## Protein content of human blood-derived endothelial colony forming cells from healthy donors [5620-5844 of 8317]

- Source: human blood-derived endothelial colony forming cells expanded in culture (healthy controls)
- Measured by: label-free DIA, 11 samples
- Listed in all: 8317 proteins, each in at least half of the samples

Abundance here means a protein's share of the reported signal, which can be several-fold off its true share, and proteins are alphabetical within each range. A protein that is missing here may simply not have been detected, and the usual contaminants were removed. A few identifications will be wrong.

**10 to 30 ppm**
Symbol	Accession	Protein
ACOT11	Q8WXI4	Acyl-coenzyme A thioesterase 11
AGO4/AGO1	Q9HCK5	Protein argonaute-4
APBB1	O00213	Amyloid beta precursor protein binding family B member 1
ASDURF	L0R819	ASNSD1 upstream open reading frame protein
BRD8	Q9H0E9	Bromodomain-containing protein 8
C17orf75	Q9HAS0	Protein Njmu-R1
C18orf32	Q8TCD1	UPF0729 protein C18orf32
CCDC59	Q9P031	Thyroid transcription factor 1-associated protein 26
CD200	P41217	OX-2 membrane glycoprotein
CHD8	Q9HCK8	Chromodomain-helicase-DNA-binding protein 8
CHM	P24386	Rab proteins geranylgeranyltransferase component A 1
CLEC11A	Q9Y240	C-type lectin domain family 11 member A
CLEC3B	P05452	Tetranectin
CMC4	P56277	Cx9C motif-containing protein 4
COPRS	Q9NQ92	Coordinator of PRMT5 and differentiation stimulator
COQ6	Q9Y2Z9	Ubiquinone biosynthesis monooxygenase COQ6, mitochondrial
CPLANE1	Q9H799	Ciliogenesis and planar polarity effector 1
DAB2IP	Q5VWQ8	Disabled homolog 2-interacting protein
DENND4B	O75064	DENN domain-containing protein 4B
DHRS11	Q6UWP2	Dehydrogenase/reductase SDR family member 11
DIPK2A	Q8NDZ4	Divergent protein kinase domain 2A
EHMT1	Q9H9B1	Histone-lysine N-methyltransferase EHMT1
ELL	P55199	RNA polymerase II elongation factor ELL
FAM120C	Q9NX05	Constitutive coactivator of PPAR-gamma-like protein 2
FAM219A	Q8IW50	Protein FAM219A
FRY	Q5TBA9	Protein furry homolog
GALNT15	Q8N3T1	Polypeptide N-acetylgalactosaminyltransferase 15
GPRC5A	Q8NFJ5	Retinoic acid-induced protein 3
GUF1	Q8N442	Translation factor GUF1, mitochondrial
HABP2	Q14520	Factor VII-activating protease
HAUS4	Q9H6D7	HAUS augmin-like complex subunit 4
INSR	P06213	Insulin receptor
ITPKB	P27987	Inositol-trisphosphate 3-kinase B
IVNS1ABP	Q9Y6Y0	Influenza virus NS1A-binding protein
KATNAL1	Q9BW62	Katanin p60 ATPase-containing subunit A-like 1
KCTD21	Q4G0X4	BTB/POZ domain-containing protein KCTD21
KEAP1	Q14145	Kelch-like ECH-associated protein 1
LPIN1	Q14693	Phosphatidate phosphatase LPIN1
LRIG1	Q96JA1	Leucine-rich repeats and immunoglobulin-like domains protein 1
LYSMD3	Q7Z3D4	LysM and putative peptidoglycan-binding domain-containing protein 3
MAEA	Q7L5Y9	E3 ubiquitin-protein transferase MAEA
MED30	Q96HR3	Mediator of RNA polymerase II transcription subunit 30
MEGF6	O75095	Multiple epidermal growth factor-like domains protein 6
MGARP	Q8TDB4	Protein MGARP
MGME1	Q9BQP7	Mitochondrial genome maintenance exonuclease 1
MLIP	Q5VWP3	Muscular LMNA-interacting protein
MPHOSPH8	Q99549	M-phase phosphoprotein 8
MRPL32	Q9BYC8	Large ribosomal subunit protein bL32m
MTERF4	Q7Z6M4	Transcription termination factor 4, mitochondrial
NAA80	Q93015	N-alpha-acetyltransferase 80
NAP1L5	Q96NT1	Nucleosome assembly protein 1-like 5
NCAPH	Q15003	Condensin complex subunit 2
NCOR2	Q9Y618	Nuclear receptor corepressor 2
NDST1	P52848	Bifunctional heparan sulfate N-deacetylase/N-sulfotransferase 1
NFAT5	O94916	Nuclear factor of activated T-cells 5
NOA1	Q8NC60	Nitric oxide-associated protein 1
NSRP1	Q9H0G5	Nuclear speckle splicing regulatory protein 1
NXT1	Q9UKK6	NTF2-related export protein 1
OSBPL10	Q9BXB5	Oxysterol-binding protein-related protein 10
OSBPL6	Q9BZF3	Oxysterol-binding protein-related protein 6
PCIF1	Q9H4Z3	mRNA (2'-O-methyladenosine-N(6)-)-methyltransferase
PCTP	Q9UKL6	Phosphatidylcholine transfer protein
PDXP	Q96GD0	Chronophin
PET100	P0DJ07	Protein PET100 homolog, mitochondrial
POMK	Q9H5K3	Protein O-mannose kinase
PPP1R13B	Q96KQ4	Apoptosis-stimulating of p53 protein 1
PRKAG2	Q9UGJ0	5'-AMP-activated protein kinase subunit gamma-2
PRSS12	P56730	Neurotrypsin
RASSF8	Q8NHQ8	Ras association domain-containing protein 8
REPS2	Q8NFH8	RalBP1-associated Eps domain-containing protein 2
RNASEH2B	Q5TBB1	Ribonuclease H2 subunit B
RPS6KA4	O75676	Ribosomal protein S6 kinase alpha-4
SERPINF1	P36955	Pigment epithelium-derived factor
SETDB1	Q15047	Histone-lysine N-methyltransferase SETDB1
SIL1	Q9H173	Nucleotide exchange factor SIL1
SMURF2	Q9HAU4	E3 ubiquitin-protein ligase SMURF2
SNIP1	Q8TAD8	Smad nuclear-interacting protein 1
TATDN3	Q17R31	Deoxyribonuclease TATDN3
TDP1	Q9NUW8	Tyrosyl-DNA phosphodiesterase 1
TENM3	Q9P273	Teneurin-3
THAP12	O43422	52 kDa repressor of the inhibitor of the protein kinase
TIMM17B	O60830	Mitochondrial import inner membrane translocase subunit Tim17-B
TMEM126B	Q8IUX1	Complex I assembly factor TMEM126B, mitochondrial
TRIM32	Q13049	E3 ubiquitin-protein ligase TRIM32
TUBA8	Q9NY65	Tubulin alpha-8 chain
WBP4	O75554	WW domain-binding protein 4

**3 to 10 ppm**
Gene	Accession	Description
ABCC10	Q5T3U5	ATP-binding cassette sub-family C member 10
ABHD17B	Q5VST6	Alpha/beta hydrolase domain-containing protein 17B
ABHD5	Q8WTS1	1-acylglycerol-3-phosphate O-acyltransferase ABHD5
ADPRH	P54922	ADP-ribosylhydrolase ARH1
ANAPC13	Q9BS18	Anaphase-promoting complex subunit 13
ARIH2	O95376	E3 ubiquitin-protein ligase ARIH2
BET1L	Q9NYM9	BET1-like protein
C19orf47	Q8N9M1	Uncharacterized protein C19orf47
C1GALT1C1	Q96EU7	C1GALT1-specific chaperone 1
C2CD2	Q9Y426	C2 domain-containing protein 2
C2orf49	Q9BVC5	Ashwin
CASP9	P55211	Caspase-9
CCDC127	Q96BQ5	Coiled-coil domain-containing protein 127
CCND1	P24385	G1/S-specific cyclin-D1
CDK12	Q9NYV4	Cyclin-dependent kinase 12
CENPV	Q7Z7K6	Centromere protein V
CHCHD5	Q9BSY4	Coiled-coil-helix-coiled-coil-helix domain-containing protein 5
CHN1	P15882	N-chimaerin
CORO1A	P31146	Coronin-1A
COX16	Q9P0S2	Cytochrome c oxidase assembly protein COX16 homolog, mitochondrial
CRACR2A	Q9BSW2	EF-hand calcium-binding domain-containing protein 4B
CTCF	P49711	Transcriptional repressor CTCF
CTDSP1	Q9GZU7	Carboxy-terminal domain RNA polymerase II polypeptide A small phosphatase 1
CUX1	P39880	Homeobox protein cut-like 1
CXXC1	Q9P0U4	CXXC-type zinc finger protein 1
DBNDD1	Q9H9R9	Dysbindin domain-containing protein 1
DDHD1	Q8NEL9	Phospholipase DDHD1
DENND11	A4D1U4	DENN domain-containing protein 11
DNTTIP1	Q9H147	Deoxynucleotidyltransferase terminal-interacting protein 1
DOK1	Q99704	Docking protein 1
DPYD	Q12882	Dihydropyrimidine dehydrogenase [NADP(+)]
DPYSL4	O14531	Dihydropyrimidinase-related protein 4
EAPP	Q56P03	E2F-associated phosphoprotein
EFNA1	P20827	Ephrin-A1
EMC9	Q9Y3B6	ER membrane protein complex subunit 9
EMSY	Q7Z589	BRCA2-interacting transcriptional repressor EMSY
ESF1	Q9H501	ESF1 homolog
FAM133B/FAM133A	Q5BKY9	Protein FAM133B
FAS	P25445	Tumor necrosis factor receptor superfamily member 6
FAT4	Q6V0I7	Protocadherin Fat 4
FCSK	Q8N0W3	L-fucose kinase
FRMD5	Q7Z6J6	FERM domain-containing protein 5
GALNT10	Q86SR1	Polypeptide N-acetylgalactosaminyltransferase 10
GGACT	Q9BVM4	Gamma-glutamylaminecyclotransferase
GNE	Q9Y223	Bifunctional UDP-N-acetylglucosamine 2-epimerase/N-acetylmannosamine kinase
GPATCH1	Q9BRR8	G patch domain-containing protein 1
GTPBP10	A4D1E9	GTP-binding protein 10
HMBOX1	Q6NT76	Homeobox-containing protein 1
HMG20A	Q9NP66	High mobility group protein 20A
HPS6	Q86YV9	BLOC-2 complex member HPS6
INO80E	Q8NBZ0	INO80 complex subunit E
IP6K1	Q92551	Inositol hexakisphosphate kinase 1
KATNB1	Q9BVA0	Katanin p80 WD40 repeat-containing subunit B1
KBTBD2	Q8IY47	Kelch repeat and BTB domain-containing protein 2
KCTD9	Q7L273	BTB/POZ domain-containing protein KCTD9
KDM2A	Q9Y2K7	Lysine-specific demethylase 2A
KHNYN	O15037	Protein KHNYN
KIAA1217	Q5T5P2	Sickle tail protein homolog
KIF3A	Q9Y496	Kinesin-like protein KIF3A
KNTC1	P50748	Kinetochore-associated protein 1
KRIT1	O00522	Krev interaction trapped protein 1
LDLRAP1	Q5SW96	Low density lipoprotein receptor adapter protein 1
LPIN2	Q92539	Phosphatidate phosphatase LPIN2
LRRC14	Q15048	Leucine-rich repeat-containing protein 14
MAPKAPK5	Q8IW41	MAP kinase-activated protein kinase 5
MGA	Q8IWI9	MAX gene-associated protein
MKI67	P46013	Proliferation marker protein Ki-67
MOCS2	O96007	Molybdopterin synthase catalytic subunit
MORC2	Q9Y6X9	ATPase MORC2
MPV17	P39210	Mitochondrial inner membrane protein Mpv17
MTUS1	Q9ULD2	Microtubule-associated tumor suppressor 1
NCOR1	O75376	Nuclear receptor corepressor 1
NCS1	P62166	Neuronal calcium sensor 1
NDE1	Q9NXR1	Nuclear distribution protein nudE homolog 1
NEGR1	Q7Z3B1	Neuronal growth regulator 1
NEPRO	Q6NW34	Nucleolus and neural progenitor protein
NR2C2AP	Q86WQ0	Nuclear receptor 2C2-associated protein
OARD1	Q9Y530	ADP-ribose glycohydrolase OARD1
OMA1	Q96E52	Metalloendopeptidase OMA1, mitochondrial
PARP9	Q8IXQ6	Protein mono-ADP-ribosyltransferase PARP9
PCBP4	P57723	Poly(rC)-binding protein 4
PDF	Q9HBH1	Peptide deformylase, mitochondrial
PDZD8	Q8NEN9	PDZ domain-containing protein 8
PEX6	Q13608	Peroxisomal ATPase PEX6
PHF3	Q92576	PHD finger protein 3
PHIP	Q8WWQ0	PH-interacting protein
PI4KB	Q9UBF8	Phosphatidylinositol 4-kinase beta
POLG2	Q9UHN1	DNA polymerase subunit gamma-2
POMT1	Q9Y6A1	Protein O-mannosyl-transferase 1
PREPL	Q4J6C6	Prolyl endopeptidase-like
PRUNE2	Q8WUY3	Protein prune homolog 2
PTPN2	P17706	Tyrosine-protein phosphatase non-receptor type 2
RARS2	Q5T160	Probable arginine--tRNA ligase, mitochondrial
RBM38	Q9H0Z9	RNA-binding protein 38
RBM45	Q8IUH3	RNA-binding protein 45
RFX3	P48380	Transcription factor RFX3
RGCC	Q9H4X1	Regulator of cell cycle RGCC
RGS12	O14924	Regulator of G-protein signaling 12
RIF1	Q5UIP0	Telomere-associated protein RIF1
RNF123	Q5XPI4	E3 ubiquitin-protein ligase RNF123
RNF25	Q96BH1	E3 ubiquitin-protein ligase RNF25
RPUSD3	Q6P087	Mitochondrial mRNA pseudouridine synthase RPUSD3
RTN2	O75298	Reticulon-2
RXRA/RXRB	P19793	Retinoic acid receptor RXR-alpha
SAMD1	Q6SPF0	Sterile alpha motif domain-containing protein 1
SHB	Q15464	SH2 domain-containing adapter protein B
SIK3	Q9Y2K2	Serine/threonine-protein kinase SIK3
SIN3B	O75182	Paired amphipathic helix protein Sin3b
SIRT3	Q9NTG7	NAD-dependent protein deacetylase sirtuin-3, mitochondrial
SLC29A3	Q9BZD2	Equilibrative nucleoside transporter 3
SLC35B3	Q9H1N7	Adenosine 3'-phospho 5'-phosphosulfate transporter 2
SMG1	Q96Q15	Serine/threonine-protein kinase SMG1
SMG7	Q92540	Nonsense-mediated mRNA decay factor SMG7
SNX24	Q9Y343	Sorting nexin-24
SSH2	Q76I76	Protein phosphatase Slingshot homolog 2
ST6GALNAC3	Q8NDV1	Alpha-N-acetylgalactosaminide alpha-2,6-sialyltransferase 3
STEEP1	Q9H5V9	STING ER exit protein
STK39	Q9UEW8	STE20/SPS1-related proline-alanine-rich protein kinase
STXBP5	Q5T5C0	Syntaxin-binding protein 5
SYF2	O95926	Pre-mRNA-splicing factor SYF2
SZRD1	Q7Z422	SUZ RNA-binding domain-containing
TAF6	P49848	Transcription initiation factor TFIID subunit 6
TAMALIN	Q7Z6J2	Protein TAMALIN
TCF3	P15923	Transcription factor E2-alpha
THBS2	P35442	Thrombospondin-2
THUMPD3	Q9BV44	tRNA (guanine(6)-N(2))-methyltransferase THUMP3
TMEM87B	Q96K49	Transmembrane protein 87B
TMEM9	Q9P0T7	Proton-transporting V-type ATPase complex assembly regulator TMEM9
TRAF2	Q12933	TNF receptor-associated factor 2
TRIM24	O15164	Transcription intermediary factor 1-alpha
TRPC4AP	Q8TEL6	Short transient receptor potential channel 4-associated protein
TSPYL5	Q86VY4	Testis-specific Y-encoded-like protein 5
TTI2	Q6NXR4	TELO2-interacting protein 2
TYK2	P29597	Non-receptor tyrosine-protein kinase TYK2
UBAC1	Q9BSL1	Ubiquitin-associated domain-containing protein 1
USP40	Q9NVE5	Ubiquitin carboxyl-terminal hydrolase 40
WDR75	Q8IWA0	WD repeat-containing protein 75
ZFAND6	Q6FIF0	AN1-type zinc finger protein 6
ZNF806	P0C7X5	Zinc finger protein 806